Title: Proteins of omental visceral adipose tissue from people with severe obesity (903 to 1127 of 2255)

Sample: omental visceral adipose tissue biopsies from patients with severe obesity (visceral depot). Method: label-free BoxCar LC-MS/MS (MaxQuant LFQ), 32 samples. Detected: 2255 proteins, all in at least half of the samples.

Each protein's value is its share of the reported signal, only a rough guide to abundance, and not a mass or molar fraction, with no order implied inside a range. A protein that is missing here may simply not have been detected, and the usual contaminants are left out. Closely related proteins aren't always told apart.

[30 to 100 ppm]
Symbol	Accession	Protein
ABCA8	O94911	ABC-type organic anion transporter ABCA8
ACAD9	Q9H845	Complex I assembly factor ACAD9, mitochondrial
ACSL3	O95573	Fatty acid CoA ligase Acsl3
ACSS2	Q9NR19	Acetyl-coenzyme A synthetase, cytoplasmic
ADD3	Q9UEY8	Gamma-adducin
ADIRF	Q15847	Adipogenesis regulatory factor
ALDH5A1	P51649	Succinate-semialdehyde dehydrogenase, mitochondrial
ALOX15	P16050	Polyunsaturated fatty acid lipoxygenase ALOX15
ANPEP	P15144	Aminopeptidase N
AOX1	Q06278	Aldehyde oxidase
APEH	P13798	Acylamino-acid-releasing enzyme
ARPC3	O15145	Actin-related protein 2/3 complex subunit 3
ATP1B3	P54709	Sodium/potassium-transporting ATPase subunit beta-3
ATP6V1B2	P21281	V-type proton ATPase subunit B, brain isoform
BASP1	P80723	Brain acid soluble protein 1
BCAM	P50895	Basal cell adhesion molecule
CAST	P20810	Calpastatin
CBR3	O75828	Carbonyl reductase [NADPH] 3
CD34	P28906	Hematopoietic progenitor cell antigen CD34
CD99	P14209	CD99 antigen
COPB2	P35606	Coatomer subunit beta'
CORO1B	Q9BR76	Coronin-1B
CRIP1	P50238	Cysteine-rich protein 1
CROCC	Q5TZA2	Rootletin
CSRP1	P21291	Cysteine and glycine-rich protein 1
CTNNB1	P35222	Catenin beta-1
CTNND1	O60716	Catenin delta-1
CTSB	P07858	Cathepsin B
CYFIP1	Q7L576	Cytoplasmic FMR1-interacting protein 1
CYRIB	Q9NUQ9	CYFIP-related Rac1 interactor B
DAG1	Q14118	Dystroglycan 1
DYNC1LI2	O43237	Cytoplasmic dynein 1 light intermediate chain 2
EEF1B2	P24534	Elongation factor 1-beta
EIF2S3/EIF2S3B	P41091	Eukaryotic translation initiation factor 2 subunit 3
EIF3F	O00303	Eukaryotic translation initiation factor 3 subunit F
EIF3I	Q13347	Eukaryotic translation initiation factor 3 subunit I
EIF4G1	Q04637	Eukaryotic translation initiation factor 4 gamma 1
EPB41	P11171	Protein 4.1
EPB42	P16452	Protein 4.2
EPRS1	P07814	Bifunctional glutamate/proline--tRNA ligase
ERAP2	Q6P179	Endoplasmic reticulum aminopeptidase 2
ERGIC1	Q969X5	Endoplasmic reticulum-Golgi intermediate compartment protein 1
ERP29	P30040	Endoplasmic reticulum resident protein 29
FAM120A	Q9NZB2	Constitutive coactivator of PPAR-gamma-like protein 1
FBLN5	Q9UBX5	Fibulin-5
FMOD	Q06828	Fibromodulin
FN3KRP	Q9HA64	Ketosamine-3-kinase
GCLC	P48506	Glutamate--cysteine ligase catalytic subunit
GGT5	P36269	Glutathione hydrolase 5 proenzyme
GLYAT	Q6IB77	Glycine N-acyltransferase
H6PD	O95479	GDH/6PGL endoplasmic bifunctional protein
HAGH	Q16775	Hydroxyacylglutathione hydrolase, mitochondrial
HEBP1	Q9NRV9	Heme-binding protein 1
HMGCL	P35914	Hydroxymethylglutaryl-CoA lyase, mitochondrial
HNRNPUL2	Q1KMD3	Heterogeneous nuclear ribonucleoprotein U-like protein 2
IARS2	Q9NSE4	Isoleucine--tRNA ligase, mitochondrial
IGLV1-47/IGLV1-44	P01700	Immunoglobulin lambda variable 1-47
ILF2	Q12905	Interleukin enhancer-binding factor 2
ILVBL	A1L0T0	2-hydroxyacyl-CoA lyase 2
INF2	Q27J81	Inverted formin-2
ITGA6	P23229	Integrin alpha-6
JUP	P14923	Junction plakoglobin
LAMP2	P13473	Lysosome-associated membrane glycoprotein 2
LAMTOR1	Q6IAA8	Ragulator complex protein LAMTOR1
LIMA1	Q9UHB6	LIM domain and actin-binding protein 1
LONP1	P36776	Lon protease homolog, mitochondrial
MEST	Q5EB52	Mesoderm-specific transcript homolog protein
MFN2	O95140	Mitofusin-2
MLEC	Q14165	Malectin
MPC2	O95563	Mitochondrial pyruvate carrier 2
MRC1	P22897	Macrophage mannose receptor 1
MYADM	Q96S97	Myeloid-associated differentiation marker
MYL9	P24844	Myosin regulatory light polypeptide 9
NAGK	Q9UJ70	N-acetyl-D-glucosamine kinase
NAPRT	Q6XQN6	Nicotinate phosphoribosyltransferase
NDRG2	Q9UN36	Protein NDRG2
NDUFA12	Q9UI09	NADH dehydrogenase [ubiquinone] 1 alpha subcomplex subunit 12
NDUFA5	Q16718	NADH dehydrogenase [ubiquinone] 1 alpha subcomplex subunit 5
NES	P48681	Nestin
NIPSNAP3A	Q9UFN0	Protein NipSnap homolog 3A
NIT2	Q9NQR4	Omega-amidase NIT2
NQO2	P16083	Ribosyldihydronicotinamide dehydrogenase [quinone]
NRP1	O14786	Neuropilin-1
OLA1	Q9NTK5	Obg-like ATPase 1
OPA1	O60313	Dynamin-like GTPase OPA1, mitochondrial
PA2G4	Q9UQ80	Proliferation-associated protein 2G4
PAFAH1B1	P43034	Platelet-activating factor acetylhydrolase IB subunit beta
PALM2AKAP2	Q9Y2D5	PALM2-AKAP2 fusion protein
PCCB	P05166	Propionyl-CoA carboxylase beta chain, mitochondrial
PDCD6	O75340	Programmed cell death protein 6
PDGFRB	P09619	Platelet-derived growth factor receptor beta
PDLIM1	O00151	PDZ and LIM domain protein 1
PECAM1	P16284	Platelet endothelial cell adhesion molecule
PEPD	P12955	Xaa-Pro dipeptidase
PGM3	O95394	Phosphoacetylglucosamine mutase
PHLDB1	Q86UU1	Pleckstrin homology-like domain family B member 1
PML	P29590	Protein PML
PODN	Q7Z5L7	Podocan
PPM1B	O75688	Protein phosphatase 1B
PRPS1	P60891	Ribose-phosphate pyrophosphokinase 1
PSMB6	P28072	Proteasome subunit beta type-6
PSMC1	P62191	26S proteasome regulatory subunit 4
PSMC3	P17980	26S proteasome regulatory subunit 6A
PSMC6	P62333	26S proteasome regulatory subunit 10B
PSMD1	Q99460	26S proteasome non-ATPase regulatory subunit 1
PSMD13	Q9UNM6	26S proteasome non-ATPase regulatory subunit 13
PSMD3	O43242	26S proteasome non-ATPase regulatory subunit 3
PSMD5	Q16401	26S proteasome non-ATPase regulatory subunit 5
PSMD7	P51665	26S proteasome non-ATPase regulatory subunit 7
RAB21	Q9UL25	Ras-related protein Rab-21
RAB5B	P61020	Ras-related protein Rab-5B
RAB8B	Q92930	Ras-related protein Rab-8B
RAP1A	P62834	Ras-related protein Rap-1A
RECQL	P46063	ATP-dependent DNA helicase Q1
RNPEP	Q9H4A4	Aminopeptidase B
RPL21	P46778	Large ribosomal subunit protein eL21
RPL23A	P62750	Large ribosomal subunit protein uL23
RPL24	P83731	Large ribosomal subunit protein eL24
SBDS	Q9Y3A5	Ribosome maturation protein SBDS
SERPINA6	P08185	Corticosteroid-binding globulin
SERPINF2	P08697	Alpha-2-antiplasmin
SH3BGRL3	Q9H299	SH3 domain-binding glutamic acid-rich-like protein 3
SHMT1	P34896	Serine hydroxymethyltransferase, cytosolic
SLC25A10	Q9UBX3	Mitochondrial dicarboxylate carrier
SLC25A4	P12235	ADP/ATP translocase 1
SNRPB/SNRPN	P14678	Small nuclear ribonucleoprotein-associated proteins B and B'
SNRPD3	P62318	Small nuclear ribonucleoprotein Sm D3
SNX2	O60749	Sorting nexin-2
SPR	P35270	Sepiapterin reductase
SSB	P05455	Lupus La protein
STAT1	P42224	Signal transducer and activator of transcription 1-alpha/beta
STAT3	P40763	Signal transducer and activator of transcription 3
STAT5A	P42229	Signal transducer and activator of transcription 5A
STRAP	Q9Y3F4	Serine-threonine kinase receptor-associated protein
THBS1	P07996	Thrombospondin-1
TMED9	Q9BVK6	Transmembrane emp24 domain-containing protein 9
TNPO1	Q92973	Transportin-1
USO1	O60763	General vesicular transport factor p115
USP14	P54578	Ubiquitin carboxyl-terminal hydrolase 14
VAPB	O95292	Vesicle-associated membrane protein-associated protein B/C
VPS13C	Q709C8	Intermembrane lipid transfer protein VPS13C
VPS18	Q9P253	Vacuolar protein sorting-associated protein 18 homolog
YBX1	P67809	Y-box-binding protein 1

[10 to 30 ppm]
Gene name	Accession	Name
AAMDC	Q9H7C9	Mth938 domain-containing protein
ACOT13	Q9NPJ3	Acyl-coenzyme A thioesterase 13
ACY1	Q03154	Aminoacylase-1
ADK	P55263	Adenosine kinase
ARPC1A	Q92747	Actin-related protein 2/3 complex subunit 1A
BDH2	Q9BUT1	Dehydrogenase/reductase SDR family member 6
BIRC6	Q9NR09	Dual E2 ubiquitin-conjugating enzyme/E3 ubiquitin-protein ligase BIRC6
CDC37	Q16543	Hsp90 co-chaperone Cdc37
CFD	P00746	Complement factor D
CFI	P05156	Complement factor I
CORO1A	P31146	Coronin-1A
CRIP2	P52943	Cysteine-rich protein 2
CTSC	P53634	Dipeptidyl peptidase 1
CYB5R1	Q9UHQ9	NADH-cytochrome b5 reductase 1
DAD1	P61803	Dolichyl-diphosphooligosaccharide--protein glycosyltransferase subunit DAD1
DBNL	Q9UJU6	Drebrin-like protein
DDB1	Q16531	DNA damage-binding protein 1
DHRS7	Q9Y394	Dehydrogenase/reductase SDR family member 7
DSP	P15924	Desmoplakin
EPS15L1	Q9UBC2	Epidermal growth factor receptor substrate 15-like 1
FBLN2	P98095	Fibulin-2
FKBP2	P26885	Peptidyl-prolyl cis-trans isomerase FKBP2
GSR	P00390	Glutathione reductase, mitochondrial
GSTM4	Q03013	Glutathione S-transferase Mu 4
GYG2	O15488	Glycogenin-2
HINT2	Q9BX68	Adenosine 5'-monophosphoramidase HINT2
HK2	P52789	Hexokinase-2
HNMT	P50135	Histamine N-methyltransferase
HNRNPR	O43390	Heterogeneous nuclear ribonucleoprotein R
ITGAV	P06756	Integrin alpha-V
KGD4	P82909	Alpha-ketoglutarate dehydrogenase component 4
LAMA2	P24043	Laminin subunit alpha-2
LETM1	O95202	Mitochondrial proton/calcium exchanger protein
LMCD1	Q9NZU5	LIM and cysteine-rich domains protein 1
LNPK	Q9C0E8	Endoplasmic reticulum junction formation protein lunapark
LRRC59	Q96AG4	Leucine-rich repeat-containing protein 59
MAP2K1	Q02750	Dual specificity mitogen-activated protein kinase kinase 1
MECP2	P51608	Methyl-CpG-binding protein 2
MPST	P25325	3-mercaptopyruvate sulfurtransferase
MTARC2	Q969Z3	Mitochondrial amidoxime reducing component 2
NARS1	O43776	Asparagine--tRNA ligase, cytoplasmic
NDUFAB1	O14561	Acyl carrier protein, mitochondrial
NDUFS2	O75306	NADH dehydrogenase [ubiquinone] iron-sulfur protein 2, mitochondrial
NDUFV2	P19404	NADH dehydrogenase [ubiquinone] flavoprotein 2, mitochondrial
NIPSNAP2	O75323	Protein NipSnap homolog 2
OLFML3	Q9NRN5	Olfactomedin-like protein 3
PALMD	Q9NP74	Palmdelphin
PARP1	P09874	Poly [ADP-ribose] polymerase 1
PCCA	P05165	Propionyl-CoA carboxylase alpha chain, mitochondrial
PFKM	P08237	ATP-dependent 6-phosphofructokinase, muscle type
PIR	O00625	Pirin
PPP1R7	Q15435	Protein phosphatase 1 regulatory subunit 7
PPP2CA	P67775	Serine/threonine-protein phosphatase 2A catalytic subunit alpha isoform
PSMB7	Q99436	Proteasome subunit beta type-7
Q6ZTK2	Q6ZTK2	Putative uncharacterized protein LOC400499
RCN1	Q15293	Reticulocalbin-1
RFTN1	Q14699	Raftlin
RHOG	P84095	Rho-related GTP-binding protein RhoG
RPL32	P62910	Large ribosomal subunit protein eL32
RTRAF	Q9Y224	RNA transcription, translation and transport factor protein
SCFD1	Q8WVM8	Sec1 family domain-containing protein 1
SEC23A	Q15436	Protein transport protein Sec23A
SEPTIN9	Q9UHD8	Septin-9
SFXN1	Q9H9B4	Sideroflexin-1
SGCE	O43556	Epsilon-sarcoglycan
SLC39A7	Q92504	Zinc transporter SLC39A7
SNX6	Q9UNH7	Sorting nexin-6
SPARC	P09486	SPARC
SRPRA	P08240	Signal recognition particle receptor subunit alpha
SYPL1	Q16563	Synaptophysin-like protein 1
TNKS1BP1	Q9C0C2	182 kDa tankyrase-1-binding protein
TSN	Q15631	Translin
TST	Q16762	Thiosulfate sulfurtransferase
UPF1	Q92900	Regulator of nonsense transcripts 1
USP9X	Q93008	Ubiquitin carboxyl-terminal hydrolase 9X
VAMP3	Q15836	Vesicle-associated membrane protein 3
VARS1	P26640	Valine--tRNA ligase
VASP	P50552	Vasodilator-stimulated phosphoprotein
VPS13D	Q5THJ4	Intermembrane lipid transfer protein VPS13D
VWA1	Q6PCB0	von Willebrand factor A domain-containing protein 1
XPO1	O14980	Exportin-1
ZYX	Q15942	Zyxin